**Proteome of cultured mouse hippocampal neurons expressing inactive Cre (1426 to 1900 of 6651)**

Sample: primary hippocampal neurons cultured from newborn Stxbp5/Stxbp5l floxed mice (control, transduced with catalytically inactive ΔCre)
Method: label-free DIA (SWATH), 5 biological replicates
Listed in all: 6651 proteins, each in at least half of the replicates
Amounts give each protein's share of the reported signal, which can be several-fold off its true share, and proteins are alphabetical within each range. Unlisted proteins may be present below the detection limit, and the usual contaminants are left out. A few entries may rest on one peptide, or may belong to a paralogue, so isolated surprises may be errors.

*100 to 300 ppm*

1700009N14Rik
2410002F23Rik
Aak1
Abcf1
Abhd12
Abhd4
Abhd6
Ablim1
Ace
Acin1
Aco1
Acot10/Acot9
Acot11
Actr10
Adprh
Adsl
Afdn
Afg3l2
Agl
Ahnak
Aifm1
Aimp1
Aimp2
Aip
Akr7a2
Aldh1b1
Aldh3a2
Aldh9a1
Ankh
Anp32b
Ap3b1
Ap3m1
Apip
App
Araf/Braf/Raf1
Arhgap5
Arl2
Armc1
Armc8
Arrb1
Arsb
Arvcf
Asl
Atl2
Atp1b3
Atp5mk
Atp6v1g1
Bclaf1
Bles03
Blvrb
Bphl
Brox
Bub3
Cacna2d3
Cacybp
Cadm4
Cavin1
Cbr4
Cbx3
Ccar2
Ccdc6
Cd109
Cd47
Cdc37
Cdc42bpa/Cdc42bpb
Cdc42bpb
Cdh11
Cdk5
Celf1
Celf4
Chchd3
Chl1
Clint1
Clip1/Clip2
Cnn1
Cnp
Copg1
Cops2
Cops3
Cops5
Cops7a
Cops8
Coro1b
Coro2b
Coro7
Cox6c
Cpne1
Cpne4
Cpt1a
Cryzl1
Csk
Csl
Cspg5
Csrp1
Cst3
Ctnnd1
Ctps1
Cul2
Cul5
Cyp46a1
Czib
Daam1
Dap3
Ddt
Ddx19a
Dgkb
Dhrs7b
Dhx15
Diras1
Dlg1
Dmtn
Dnaja2
Dnajc11
Dtd1
Dtna
Dynll1/Dynll2
Dynlrb1
Dynlt1
Eci1
Eci3/Eci2
Ecpas
Edc4
Ehd4/Ehd3/Ehd1
Ei24
Eif2b3
Eif3g
Eif3h
Eif3m
Eif4a3
Eipr1
Elmo2/Elmo1
Elp3
Emc2
Eml2
Eml4
Endod1
Entpd5
Epb41l2
Epb41l3
Epha3/Epha4/Epha5
Ephb2/Epha7
Eps15l1
Ermp1
Etfdh
Exoc2
Exoc3
Exoc4
Exoc5
Exoc7
Exoc8
Fads1
FAM120A
Fam98b
Fis1
Fkbp9
Focad
Fsd1l
Ftl1
Fundc2
Fyn
Gabbr1
Gabbr2
Gapvd1
Gart
Gatd1
Gba1
Gdpd1
Git1
Glb1
Gldc
Glg1
Glyr1
Gmppb
Gnb2
Gnb5
Gnl1
Gpd1
Gpx4
Grin1
Grk2
Grpel1
Gspt1
Guk1
Hapln4
Hibadh
Hibch
Hmcn1
Hmox2
Hnrnpa0
Hnrnpdl
Hnrnph2
Hnrnpll
Homer1
Hpcal4
Hsd17b8
Hspa12b
Hspa1b/Hspa1a
Inpp1
Inpp4a
Inpp5a
Ipo4
Iqsec1
Iqsec2/Iqsec1
Islr2
Isoc1
Isoc2a
Ist1
Itga3
Itgav
Itm2b
Itsn1
Kcnab2
Kif14/Stard9/Kif9
Kif21b
Lama1
Lamb2
Lamtor1
Lancl1
Lancl2
Larp1
Lcmt1
Lcp1/Pls3
Ldhc/Ldha/Ldhb
Letm1
Lims1
Lman2l
Lrp1
Lrrc4b
Lrrc57
Lsm12
Lsm3
Lsm8
Lypla2
Madd
Map2k4
Map4k5
Map7d1
Mapk10/Mapk9
Mdp1
Mest
MGI:1918234
Mgll
Mmut
Mogs
Mpdu1
Mpi
Mpp2
Mras
Mtap
Mtatp8
Mtcl3
Myg1
Myl7
Myo1c
Myo5b/Myo5a
Myo6
Naa50
Nagk
Ncs1
Ndrg1
Ndufa12
Ndufb10
Ndufb8
Ndufs5
Nfib
Nipsnap3b
Nlk/Kit/Pdgfrb/…
Nmt1
Nnt
Nop56
Npc1
Npl
Nrp2
Nrxn2
Nt5dc3
Ntrk3
Nudt10/Nudt11
Nudt2
Nudt21
Nxn
Ociad1
Ogt
Olfm1
Osbp
Osbpl2
Osbpl8/Osbpl5
Oxr1
P4ha1
Pabpc4
Pabpn1
Pacsin2
Paip1
Pbdc1
Pclo
Pcyt2
Pdcd6
Pdlim4
Pdxdc1
Pex19
Pfkfb2
Pgap1
Pgm5
Pgpep1
Phpt1
Picalm
Pigs
Pin1
Pip4k2b
Pip4p2
Plcb1
Plppr4
Pls1/Lcp1/Pls3
Pls3
Pmpca
Pmvk
Pnp
Ppfia3
Ppm1a
Ppp1r12a
Ppp2r5b
Ppp5c
Prkar1b/Prkar1a
Prkca
Prkcb
Prps1
Prune1
Psip1
Psme1
Pspc1
Ptpn1
Ptpn23
Ptpra
Pts
Puf60
Purg
Pycr2/Pycr1
Pycr3
Rab12
Rab23
Rab4a
Rab5b
Rab9a
Rab9b
Rabep1
Rabggta
Rabif
Raly
Ranbp1
Ranbp3
Rangap1
Rap2a
Rbm14
Rbm15
Rbm3
Rbm39
Rbp1
Rcc2
Rdh14
Rexo2
Rhot1
Rock1/Rock2
Rph3a
Rpl3l
Rps24
Rps28
Rptor
Rras2
RtcA
Rwdd1
Sae1
Safb
Sarm1
Sbf1
Scaper
Scfd1
Scp2
Sdc4
Sec13
Sec24c
Sec61b
Sephs1
Serpinb6
Serpine2
Sf3b1
Sf3b2
Sh3bgrl3
Shtn1
Slc12a5
Slc12a9
Slc27a4
Slc6a17
Slc8a2
Smarcb1
Smpd1
Snap29
Snrnp200
Snrpa1
Snrpd2
Snx1
Snx4
Sorcs2
Sord
Spag9/Mapk8ip3
Spcs2
Spr
Srp54
Srp68
Srp72
Srr
Srrm2
Stat3
Stmn2
Strip1/Strip2
Strn
Strn4
Stx12
Suclg2
Syap1
Syt11
Them4
Timm50
Tjp1
Tjp2
Tln1/Tln2
Tm9sf2
Tmem30a
Tmem65
Tmx1
Tmx2
Tmx3
Tnc
Tns1/Tns3/Tns2
Tollip
Tomm40
Top1
Top2a/Top2b
Tpm2
Tppp
Trappc5
Trappc8
Trio
Trip12
Tspan18
Ttc1
Ttyh1
Tubg1/Tubg2
Twf2
Txndc9
Uap1l1
Ubap2l
Ube2o
Ube2z
Ube3a
Ubfd1
Uchl5
Ufd1
Ugdh
Unc119b/Unc119
Uqcrq
Uros
Usp46/Usp12
Usp7
Usp9x
Vac14
Vat1l
Vgf
Vps36
Vps4a
Vps51
Vti1b
Wdr26
Ybx1/Ybx3/Ybx2
Zc2hc1a
Zmpste24
Znf207